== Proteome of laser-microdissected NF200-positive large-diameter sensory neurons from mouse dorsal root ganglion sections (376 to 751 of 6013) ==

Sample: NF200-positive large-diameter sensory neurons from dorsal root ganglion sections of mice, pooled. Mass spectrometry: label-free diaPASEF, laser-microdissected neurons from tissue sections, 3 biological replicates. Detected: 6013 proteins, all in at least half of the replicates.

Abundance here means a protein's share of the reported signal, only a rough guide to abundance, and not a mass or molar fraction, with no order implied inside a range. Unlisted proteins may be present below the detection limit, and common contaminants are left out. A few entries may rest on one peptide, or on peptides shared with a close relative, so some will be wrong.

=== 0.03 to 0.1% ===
2310050C09Rik
Acadm
Acadvl
Acat1
Acp1
Acsl6
Acta2
Actr2
Actr3
Adgb
Adk
Ahcy
Ahcyl1
Ahnak
Ahnak2
Ahsa1
Aimp1
Ak1
Amph
Anxa7
Ap1b1
Ap2a2
Ap2m1
Ap2s1
Apoo
Arf3/Arf1
Arf5
Arl8a
Arl8b
Arpc3
Atp2b1
Atp5if1
Atp6v1e1
Atp6v1g1
Ca2
Cacna2d3
Cacybp
Cadps
Calu
Camk2g
Cand1
Capns1
Capza2
Capzb
Cbr1
Cct5
Cd9
Cdk5
Cfl2
Ckap4
Clta
Cndp2
Col4a2
Col6a2
Col6a3
Copa
Copb1
Copg2
Coro1a
Cox6c
Cox7a2
Cpne6
Creld1
Crip1
Crip2
Csde1
Cyb5b
Dad1
Dag1
Dctn3
Ddah1
Ddb1
Ddx1
Ddx5
Decr1
Des
Dhrs1
Dnaja2
Dnajb11
Dnm3
Dpy30
Dync1i1
Dynll2
Eef1b
Eif1ax
Eif2s1
Eif2s3x
Eif3a
Eif3e
Eif3f
Eif3g
Eif3i
Eif3l
Eif4a1
Eif4b
Eif4e
Eif4g1
Eif4g3
Eif5a
Emc2
Endod1
Epb41l3
Ephx1
Erh
Esyt1
Ewsr1
Fabp3
Fabp4
Farsa
Fkbp1a
Fkbp2
Ftl1
Fus
Fxr1
Fxyd1
Gars1
Gatd3
Gdi2
Ggt7
Glo1
Gm3839
Gnao1
Gpd1
Grb2
Gstm1
Gstp1
Hacd3
Hdgf
Hint2
Hmgb1
Hmgcs2
Hnrnpab
Hnrnpd
Hnrnph2
Hnrnpm
Hsd17b4
Hsdl2
Hspa12a
Hspa4
Hspg2
Hsph1
Hyou1
Idh3b
Khsrp
Kif21a
Kif5c
Kpnb1
Ktn1
Lama1
Lama2
Lamb2
Larp1
Lars1
Lasp1
Lcp1
Lgals1
Lman1
Lman2
Lmnb1
Lnpep
Lnpk
Lrpap1
Lum
M6pr
Manf
Map1lc3b
Map2
Map3k3
Mapk1
Mapre2
Mapt
Marcks
Matr3
Mbp
Me1
Metap2
Msn
Mtatp8
Mtch1
Mtch2
Mtdh
Myh9
Napa
Napb
Nars1
Ncam1
Ncdn
Ncln
Ndrg1
Ndrg2
Ndufa10
Ndufa13
Ndufa4
Ndufa9
Ndufab1
Ndufb10
Ndufb2
Ndufb3
Ndufb8
Ndufs2
Ndufv1
Nherf1
Nid1
Nipsnap2
Nomo1
Npm1
Oat
Ociad1
Ogn
Opa1
Otub1
Pa2g4
Pacsin1
Pafah1b1
Pc
Pcbp2
Pcp4l1
Pdia4
Pdxdc1
Pebp1
Pfkm
Pgrmc1
Phb2
Phf24
Phgdh
Ppa1
Ppp2ca
Ppp2r1a
Ppp3ca
Praf2
Psma6
Psma7
Psmb4
Psmb7
Psmc1
Psmc2
Psmd13
Purb
Qars1
Rab14
Rab18
Rab1a
Rab2a
Rab5b
Rab7a
Rad23b
Rbm14
Rbms1
Rbmx
Rock2
Rpl10
Rpl11
Rpl21
Rpl29
Rpl36a
Rpl37a
Rpl38
Rps17
Rps27
Rps29
Rps7
Rrbp1
Rtcb
S100a10
S100a13
S100b
Sacm1l
Sars1
Sccpdh
Scrn1
Sec22b
Sec23a
Sec31a
Sec61b
Serbp1
Set
Sfn
Sh3bgrl3
Slc25a1
Slc25a11
Slc25a12
Slc25a22
Snrpd2
Snrpd3
Sod1
Sri
Srsf3
Ssr1
Stbd1
Stt3a
Stx6
Suclg1
Sugt1
Tagln2
Tecr
Tfg
Them6
Tial1
Tmed10
Tmed7
Tmem35a
Tmx2
Tmx4
Tom1l2
Tomm34
Tpp2
Trim28
Ttc1
Tubb2b
U2af1
Ube2d3
Ube2m
Ube2n
Ube2v2
Ubxn2b
Upf1
Uso1
Vcl
Vps26b
Vti1b
Wbp2
Wdr1
Wdr33
Ywhae
Zdhhc17

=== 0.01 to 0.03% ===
Actbl2
Arpc4
Atxn2l
Cap1
Col15a1
Dbnl
Dhx9
Dynlrb1
Ehd3
Eif3d
Eif3k
Emc8
Fech
Fth1
Gclm
Gyg1
H1-0
Hnrnpf
Hnrnpul2
Hprt1
Hsd17b10
Idh2
Kif1a
Klc1
Lamp2
Myo5a
Naxe
Ndufs3
Ndufs6
Pcyox1
Pgam1
Pld3
Poglut1
Prkra
Prmt1
Psmb1
Psmb5
Psmd6
Ptbp2
Rab5a
Raly
Rpl13a
RTRAF
Sh3gl2
Slc27a4
Snrnp70
Stx7
Surf4
Tars1
Tars3
Wars1